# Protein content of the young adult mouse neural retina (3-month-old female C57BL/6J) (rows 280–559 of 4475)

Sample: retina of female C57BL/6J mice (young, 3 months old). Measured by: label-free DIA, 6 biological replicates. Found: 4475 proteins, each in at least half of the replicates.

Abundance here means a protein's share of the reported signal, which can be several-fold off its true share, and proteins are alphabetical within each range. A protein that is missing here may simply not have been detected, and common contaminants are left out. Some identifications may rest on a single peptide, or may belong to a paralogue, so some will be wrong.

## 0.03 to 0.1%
- Retinal-specific phospholipid-transporting ATPase ABCA4 (Abca4)
- Acetyl-CoA acetyltransferase, mitochondrial (Acat1)
- ATP-citrate synthase (Acly)
- Cytosolic acyl coenzyme A thioester hydrolase (Acot7)
- Alpha-actinin-4 (Actn4)
- Alpha-centractin (Actr1a)
- Acylphosphatase-1 (Acyp1)
- Alpha-adducin (Add1)
- Alcohol dehydrogenase class-3 (Adh5)
- 1-acyl-sn-glycerol-3-phosphate acyltransferase gamma (Agpat3)
- Aldo-keto reductase family 1 member B1 (Akr1b1)
- Succinate-semialdehyde dehydrogenase, mitochondrial (Aldh5a1)
- Amphiphysin (Amph)
- Annexin A1 (Anxa1)
- AP-1 complex subunit beta-1 (Ap1b1)
- AP-2 complex subunit alpha-2 (Ap2a2)
- AP-2 complex subunit mu (Ap2m1)
- Acylamino-acid-releasing enzyme (Apeh)
- DNA repair nuclease/redox regulator APEX1 (Apex1)
- Apoptosis inhibitor 5 (Api5)
- Sodium/potassium-transporting ATPase subunit beta-2 (Atp1b2)
- ATP synthase F(0) complex subunit j, mitochondrial (Atp5mj)
- ATP synthase peripheral stalk subunit F6, mitochondrial (Atp5pf)
- V-type proton ATPase 116 kDa subunit a 1 (Atp6v0a1)
- V-type proton ATPase subunit D (Atp6v1d)
- V-type proton ATPase subunit H (Atp6v1h)
- Carbonic anhydrase 14 (Ca14)
- Cell adhesion molecule 1 (Cadm1)
- Calcium-dependent secretion activator 1 (Cadps)
- Cullin-associated NEDD8-dissociated protein 1 (Cand1)
- F-actin-capping protein subunit alpha-2 (Capza2)
- T-complex protein 1 subunit beta (Cct2)
- T-complex protein 1 subunit gamma (Cct3)
- T-complex protein 1 subunit delta (Cct4)
- T-complex protein 1 subunit zeta (Cct6a)
- T-complex protein 1 subunit eta (Cct7)
- T-complex protein 1 subunit theta (Cct8)
- Cell division control protein 42 homolog (Cdc42)
- Cold-inducible RNA-binding protein (Cirbp)
- Clathrin light chain A (Clta)
- Cytosolic non-specific dipeptidase (Cndp2)
- Cyclic nucleotide-gated channel alpha-1 (Cnga1)
- Cyclic nucleotide-gated channel beta-1 (Cngb1)
- CB1 cannabinoid receptor-interacting protein 1 (Cnrip1)
- Coactosin-like protein (Cotl1)
- Cytochrome c oxidase subunit 5B, mitochondrial (Cox5b)
- Cytochrome c oxidase subunit 6A1, mitochondrial (Cox6a1)
- Cytochrome c oxidase subunit 7C, mitochondrial (Cox7c)
- Complexin-3 (Cplx3)
- Rootletin (Crocc)
- Gamma-crystallin S (Crygs)
- C-terminal-binding protein 2 (Ctbp2)
- Cathepsin D (Ctsd)
- DAZ-associated protein 1 (Dazap1)
- Dynactin subunit 2 (Dctn2)
- D-dopachrome decarboxylase (Ddt)
- Probable ATP-dependent RNA helicase DDX17 (Ddx17)
- Protein DEK (Dek)
- Dihydrolipoyl dehydrogenase, mitochondrial (Dld)
- Dihydropyrimidinase-related protein 4 (Dpysl4)
- Cytoplasmic dynein 1 heavy chain 1 (Dync1h1)
- Elongation factor 1-alpha 2 (Eef1a2)
- Elongation factor 1-beta (Eef1b)
- Elongation factor 1-gamma (Eef1g)
- Elongation factor 2 (Eef2)
- ELAV-like protein 1 (Elavl1)
- Protein 4.1 (Epb41)
- S-formylglutathione hydrolase (Esd)
- RNA-binding protein EWS (Ewsr1)
- Ubiquitin-like FUBI-ribosomal protein eS30 fusion protein (Fau)
- Farnesyl pyrophosphate synthase (Fdps)
- Fumarate hydratase, mitochondrial (Fh)
- Mitochondrial fission 1 protein (Fis1)
- Phospholemman (Fxyd1)
- Glutamine amidotransferase-like class 1 domain-containing protein 3, mitochondrial (Gatd3)
- Rab GDP dissociation inhibitor beta (Gdi2)
- Glyoxalase domain-containing protein 4 (Glod4)
- Glutaminase kidney isoform, mitochondrial (Gls)
- Glutamate dehydrogenase 1, mitochondrial (Glud1)
- Predicted gene 5938 (Gm5938)
- Guanine nucleotide-binding protein G(t) subunit alpha-2 (Gnat2)
- Retinal guanylyl cyclase 1 (Gucy2e)
- Guanylate kinase (Guk1)
- Histone H1.5 (H1-5)
- H2B.U histone 2 (H2bu2)
- Very-long-chain (3R)-3-hydroxyacyl-CoA dehydratase 3 (Hacd3)
- Hepatoma-derived growth factor-related protein 3 (Hdgfl3)
- 3-hydroxyisobutyrate dehydrogenase, mitochondrial (Hibadh)
- Hexokinase-2 (Hk2)
- High mobility group protein B3 (Hmgb3)
- Heterogeneous nuclear ribonucleoproteins C1/C2 (Hnrnpc)
- Heterogeneous nuclear ribonucleoprotein L (Hnrnpl)
- Heterogeneous nuclear ribonucleoprotein M (Hnrnpm)
- Heterogeneous nuclear ribonucleoprotein R (Hnrnpr)
- Very-long-chain 3-oxoacyl-CoA reductase (Hsd17b12)
- Heat shock 70 kDa protein 4L (Hspa4l)
- Stress-70 protein, mitochondrial (Hspa9)
- Isocitrate dehydrogenase [NADP] cytoplasmic (Idh1)
- Isocitrate dehydrogenase (Idh3b)
- Isocitrate dehydrogenase [NAD] subunit gamma 1, mitochondrial (Idh3g)
- Interleukin enhancer-binding factor 3 (Ilf3)
- Inositol-1-monophosphatase (Impa1)
- Interphotoreceptor matrix proteoglycan 1 (Impg1)
- Far upstream element-binding protein 2 (Khsrp)
- Uncharacterized protein KIAA0513 (Kiaa0513)
- LBH domain containing 1 (Lbhd1)
- Protein lin-7 homolog C (Lin7c)
- Microtubule-associated protein 2 (Map2)
- Microtubule-associated protein 4 (Map4)
- Microtubule-associated protein 6 (Map6)
- Microtubule-associated protein tau (Mapt)
- Myristoylated alanine-rich C-kinase substrate (Marcks)
- NADP-dependent malic enzyme (Me1)
- RNA-binding protein Musashi homolog 2 (Msi2)
- Moesin (Msn)
- Myotrophin (Mtpn)
- Myosin light polypeptide 6 (Myl6)
- Nascent polypeptide-associated complex subunit alpha, muscle-specific form (Naca)
- Nucleosome assembly protein 1-like 1 (Nap1l1)
- Beta-soluble NSF attachment protein (Napb)
- NAD(P)H-hydrate epimerase (Naxe)
- Protein NDRG1 (Ndrg1)
- NADH dehydrogenase [ubiquinone] 1 alpha subcomplex subunit 10, mitochondrial (Ndufa10)
- NADH dehydrogenase [ubiquinone] 1 alpha subcomplex subunit 12 (Ndufa12)
- NADH dehydrogenase [ubiquinone] 1 alpha subcomplex subunit 13 (Ndufa13)
- NADH dehydrogenase [ubiquinone] 1 alpha subcomplex subunit 2 (Ndufa2)
- NADH dehydrogenase [ubiquinone] 1 alpha subcomplex subunit 8 (Ndufa8)
- NADH dehydrogenase [ubiquinone] 1 alpha subcomplex subunit 9, mitochondrial (Ndufa9)
- NADH dehydrogenase [ubiquinone] 1 beta subcomplex subunit 10 (Ndufb10)
- NADH-ubiquinone oxidoreductase 75 kDa subunit, mitochondrial (Ndufs1)
- NADH dehydrogenase [ubiquinone] iron-sulfur protein 3, mitochondrial (Ndufs3)
- NADH dehydrogenase [ubiquinone] flavoprotein 1, mitochondrial (Ndufv1)
- NADH dehydrogenase [ubiquinone] flavoprotein 2, mitochondrial (Ndufv2)
- Glioblastoma amplified sequence (Nipsnap2)
- Puromycin-sensitive aminopeptidase (Npepps)
- Neuroplastin (Nptn)
- NSFL1 cofactor p47 (Nsfl1c)
- Protein disulfide-isomerase (P4hb)
- Poly(rC)-binding protein 3 (Pcbp3)
- Purkinje cell protein 2 (Pcp2)
- Calmodulin regulator protein PCP4 (Pcp4)
- Rod cGMP-specific 3',5'-cyclic phosphodiesterase subunit beta (Pde6b)
- Pyruvate dehydrogenase E1 component subunit beta, mitochondrial (Pdhb)
- Pyridoxal kinase (Pdxk)
- Chronophin (Pdxp)
- Astrocytic phosphoprotein PEA-15 (Pea15)
- 6-phosphogluconate dehydrogenase, decarboxylating (Pgd)
- Phosphoglucomutase-1 (Pgm1)
- Membrane-associated progesterone receptor component 1 (Pgrmc1)
- Prohibitin 1 (Phb1)
- Prohibitin-2 (Phb2)
- Serine/threonine-protein phosphatase PP1-alpha catalytic subunit (Ppp1ca)
- Protein phosphatase 1 regulatory subunit 7 (Ppp1r7)
- Serine/threonine-protein phosphatase 2A catalytic subunit beta isoform (Ppp2cb)
- Thioredoxin-dependent peroxide reductase, mitochondrial (Prdx3)
- cAMP-dependent protein kinase type II-alpha regulatory subunit (Prkar2a)
- Proteasome subunit alpha type-5 (Psma5)
- Proteasome subunit alpha type-7 (Psma7)
- Proteasome subunit beta type-5 (Psmb5)
- Proteasome subunit beta type-6 (Psmb6)
- Prothymosin alpha (Ptma)
- Glycogen phosphorylase, brain form (Pygb)
- Dihydropteridine reductase (Qdpr)
- Ras-related protein Rab-11B (Rab11b)
- Ras-related protein Rab-14 (Rab14)
- Ras-related protein Rab-1B (Rab1b)
- Ras-related protein Rab-2A (Rab2a)
- Ras-related protein Rab-4B (Rab4b)
- Ras-related protein Rab-5C (Rab5c)
- Ras-related protein Rab-6A (Rab6a)
- Ras-related protein Rab-7a (Rab7a)
- Ras-related C3 botulinum toxin substrate 1 (Rac1)
- Small ribosomal subunit protein RACK1 (Rack1)
- RNA-binding protein 39 (Rbm39)
- Receptor expression-enhancing protein 6 (Reep6)
- Regulator of G-protein signaling 9 (Rgs9)
- Large ribosomal subunit protein uL5 (Rpl11)
- Large ribosomal subunit protein uL11 (Rpl12)
- Large ribosomal subunit protein eL13 (Rpl13)
- Large ribosomal subunit protein eL14 (Rpl14)
- Large ribosomal subunit protein eL15 (Rpl15)
- Large ribosomal subunit protein eL18 (Rpl18)
- Large ribosomal subunit protein eL19 (Rpl19)
- Large ribosomal subunit protein eL22 (Rpl22)
- Large ribosomal subunit protein uL23 (Rpl23a)
- Large ribosomal subunit protein eL27 (Rpl27)
- Large ribosomal subunit protein uL15 (Rpl27a)
- Large ribosomal subunit protein uL4 (Rpl4)
- Large ribosomal subunit protein eL6 (Rpl6)
- Large ribosomal subunit protein uL30 (Rpl7)
- Large ribosomal subunit protein eL8 (Rpl7a)
- Dolichyl-diphosphooligosaccharide--protein glycosyltransferase subunit 2 (Rpn2)
- Small ribosomal subunit protein eS10 (Rps10)
- Small ribosomal subunit protein uS11 (Rps14)
- Small ribosomal subunit protein uS9 (Rps16)
- Small ribosomal subunit protein uS13 (Rps18)
- Small ribosomal subunit protein uS5 (Rps2)
- Small ribosomal subunit protein eS25 (Rps25)
- Small ribosomal subunit protein eS26 (Rps26)
- Small ribosomal subunit protein uS3 (Rps3)
- Small ribosomal subunit protein eS6 (Rps6)
- Small ribosomal subunit protein eS8 (Rps8)
- Reticulon-1 (Rtn1)
- GTP-binding protein SAR1a (Sar1a)
- SAP domain-containing ribonucleoprotein (Sarnp)
- Secretory carrier-associated membrane protein 5 (Scamp5)
- Secretagogin (Scgn)
- Secernin-1 (Scrn1)
- Succinate dehydrogenase [ubiquinone] flavoprotein subunit, mitochondrial (Sdha)
- Succinate dehydrogenase [ubiquinone] iron-sulfur subunit, mitochondrial (Sdhb)
- Vesicle-trafficking protein SEC22b (Sec22b)
- Septin-11 (Septin11)
- Septin-7 (Septin7)
- Sideroflexin-3 (Sfxn3)
- Endophilin-B2 (Sh3glb2)
- Monocarboxylate transporter 1 (Slc16a1)
- Vesicular glutamate transporter 1 (Slc17a7)
- Mitochondrial glutamate carrier 1 (Slc25a22)
- Amino acid transporter heavy chain SLC3A2 (Slc3a2)
- Sodium- and chloride-dependent GABA transporter 3 (Slc6a11)
- Sodium- and chloride-dependent taurine transporter (Slc6a6)
- Sarcolemmal membrane-associated protein (Slmap)
- Small integral membrane protein 40 (Smim40)
- Small nuclear ribonucleoprotein Sm D3 (Snrpd3)
- Sepiapterin reductase (Spr)
- Spectrin beta chain, non-erythrocytic 1 (Sptbn1)
- Serine/arginine-rich splicing factor 1 (Srsf1)
- Serine/arginine-rich splicing factor 7 (Srsf7)
- Lupus La protein homolog (Ssb)
- Hsc70-interacting protein (St13)
- Stress-induced-phosphoprotein 1 (Stip1)
- Stathmin (Stmn1)
- Activated RNA polymerase II transcriptional coactivator p15 (Sub1)
- Succinate--CoA ligase [ADP-forming] subunit beta, mitochondrial (Sucla2)
- Synaptic vesicle glycoprotein 2B (Sv2b)
- Synapsin-1 (Syn1)
- Heterogeneous nuclear ribonucleoprotein Q (Syncrip)
- Synaptoporin (Synpr)
- T-complex protein 1 subunit alpha (Tcp1)
- Thy-1 membrane glycoprotein (Thy1)
- Lamina-associated polypeptide 2, isoforms beta/delta/epsilon/gamma (Tmpo)
- Tubulin polymerization-promoting protein (Tppp)
- Transformer-2 protein homolog beta (Tra2b)
- Transcription intermediary factor 1-beta (Trim28)
- Translin (Tsn)
- Tubulin beta-2B chain (Tubb2b)
- Elongation factor Tu, mitochondrial (Tufm)
- Tubby-related protein 1 (Tulp1)
- Ubiquitin-conjugating enzyme E2 variant 2 (Ube2v2)
- Ubiquitin carboxyl-terminal hydrolase isozyme L1 (Uchl1)
- Protein unc-119 homolog A (Unc119)
- Cytochrome b-c1 complex subunit 7 (Uqcrb)
- Cytochrome b-c1 complex subunit Rieske, mitochondrial (Uqcrfs1)
- Cytochrome b-c1 complex subunit 8 (Uqcrq)
- Synaptic vesicle membrane protein VAT-1 homolog-like (Vat1l)
- WD repeat-containing protein 1 (Wdr1)

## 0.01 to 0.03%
- THO complex subunit 4 (Alyref)
- AP-2 complex subunit sigma (Ap2s1)
- Carbonyl reductase [NADPH] 1 (Cbr1)
- Chromobox protein homolog 1 (Cbx1)
- Leukocyte surface antigen CD47 (Cd47)
- Phosphatidate cytidylyltransferase 2 (Cds2)
- Coiled-coil-helix-coiled-coil-helix domain containing 3 (Chchd3)
- RNA helicase (Dhx9)
- Dihydrolipoyllysine-residue succinyltransferase component of 2-oxoglutarate dehydrogenase complex, mitochondrial (Dlst)
- Electron transfer flavoprotein subunit alpha, mitochondrial (Etfa)
- Neutral alpha-glucosidase AB (Ganab)
- Phospholipid hydroperoxide glutathione peroxidase GPX4 (Gpx4)
- Methyl-CpG-binding protein 2 (Mecp2)
- Polyadenylate-binding protein 1 (Pabpc1)
- Pyruvate dehydrogenase E1 component subunit alpha, somatic form, mitochondrial (Pdha1)
- Peroxiredoxin-like 2A (Prxl2a)
- Proteasome subunit alpha type-4 (Psma4)
- Transforming protein RhoA (Rhoa)
- Large ribosomal subunit protein uL13 (Rpl13a)
- Large ribosomal subunit protein uL29 (Rpl35)
- Small ribosomal subunit protein uS15 (Rps13)
- Small ribosomal subunit protein eS1 (Rps3a)
- RNA transcription, translation and transport factor protein (RTRAF)
- Small nuclear ribonucleoprotein E (Snrpe)